# PL7 pyridoxal probe–labelled proteome of Escherichia coli K12 ΔpdxJ

To find enzymes that use pyridoxal 5'-phosphate (PLP), live E. coli K12 ΔpdxJ cells, which cannot make their own PLP, were fed the alkyne-tagged pyridoxal analogue PL7. Inside the cell it is phosphorylated and bound by PLP-dependent enzymes. After borohydride reduction, these proteins were biotinylated by click chemistry, pulled down on avidin beads and compared with cells given DMSO.

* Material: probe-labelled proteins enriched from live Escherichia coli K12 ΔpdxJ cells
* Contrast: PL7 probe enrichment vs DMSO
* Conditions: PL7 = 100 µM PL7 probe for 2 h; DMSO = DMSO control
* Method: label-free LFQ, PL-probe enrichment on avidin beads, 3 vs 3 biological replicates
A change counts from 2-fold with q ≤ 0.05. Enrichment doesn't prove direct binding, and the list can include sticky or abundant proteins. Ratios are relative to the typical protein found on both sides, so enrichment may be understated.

Of 1049 proteins compared, 47 were enriched.

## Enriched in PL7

| gene | name | factor |
| --- | --- | --- |
| yggS | Pyridoxal phosphate homeostasis protein | 340× |
| ldcC | Constitutive lysine decarboxylase | 34× |
| selA | L-seryl-tRNA(Sec) selenium transferase | 31× |
| cysM | Cysteine synthase B | 31× |
| alaC | Glutamate-pyruvate aminotransferase AlaC | 18× |
| aspC | Aspartate aminotransferase | 12× |
| manX | PTS system mannose-specific EIIAB component | 11× |
| hisI | Histidine biosynthesis bifunctional protein HisIE | 7.1× |
| folX | Dihydroneopterin triphosphate 2'-epimerase | 7× |
| ppiD | Periplasmic chaperone PpiD | 6.6× |
| tnaA | Tryptophanase | 6.6× |
| pfkB | ATP-dependent 6-phosphofructokinase isozyme 2 | 5.9× |
| alr | Alanine racemase, biosynthetic | 5.6× |
| metB | Cystathionine gamma-synthase | 5× |
| kbl | 2-amino-3-ketobutyrate coenzyme A ligase | 4.9× |
| nrdA | Ribonucleoside-diphosphate reductase 1 subunit alpha | 4.8× |
| lysA | Diaminopimelate decarboxylase | 4.3× |
| apt | Adenine phosphoribosyltransferase | 3.8× |
| gpmA | 2,3-bisphosphoglycerate-dependent phosphoglycerate mutase | 3.8× |
| coaBC | Coenzyme A biosynthesis bifunctional protein CoaBC | 3.5× |
| glyA | Serine hydroxymethyltransferase | 3.5× |
| purE | N5-carboxyaminoimidazole ribonucleotide mutase | 3.4× |
| fbaB | Fructose-bisphosphate aldolase class 1 | 3.3× |
| yajQ | Nucleotide-binding protein YajQ | 3.2× |
| skp | Chaperone protein Skp | 3.1× |
| glmM | Phosphoglucosamine mutase | 3.1× |
| yncE | Uncharacterized protein YncE | 3× |
| cysH | Phosphoadenosine 5'-phosphosulfate reductase | 2.9× |
| folC | Dihydrofolate synthase/folylpolyglutamate synthase | 2.8× |
| yqjD | Uncharacterized protein YqjD | 2.6× |
| ilvA | L-threonine dehydratase biosynthetic IlvA | 2.4× |
| ydgH | Protein YdgH | 2.4× |
| tyrB | Aromatic-amino-acid aminotransferase | 2.4× |
| fabG | 3-oxoacyl-[acyl-carrier-protein] reductase FabG | 2.4× |
| lsrF | 3-hydroxy-5-phosphonooxypentane-2,4-dione thiolase | 2.3× |
| osmY | Osmotically-inducible protein Y | 2.3× |
| icd | Isocitrate dehydrogenase [NADP] | 2.2× |
| moaB | Molybdenum cofactor biosynthesis protein B | 2.2× |
| folE | GTP cyclohydrolase 1 | 2.1× |
| trpB | Tryptophan synthase beta chain | 2× |
| dcyD | D-cysteine desulfhydrase | 2× |

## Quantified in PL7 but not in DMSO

| gene | description | replicates detected |
| --- | --- | --- |
| flu | Antigen 43 | 3/3 |
| yqjI | Transcriptional regulator YqjI | 3/3 |
| zapB | Cell division protein ZapB | 3/3 |
| adiA | Biodegradative arginine decarboxylase | 3/3 |
| wbbJ | Putative lipopolysaccharide biosynthesis O-acetyl transferase WbbJ | 3/3 |
| murR | HTH-type transcriptional regulator MurR | 3/3 |

Enrichment is led by YggS and a broad set of PLP-dependent enzymes: LdcC, SelA, cysteine synthase B, the aminotransferases AlaC and AspC, tryptophanase, alanine racemase, cystathionine gamma-synthase, 2-amino-3-ketobutyrate CoA ligase and serine hydroxymethyltransferase. Some weaker hits, such as ManX and PpiD, are not PLP enzymes.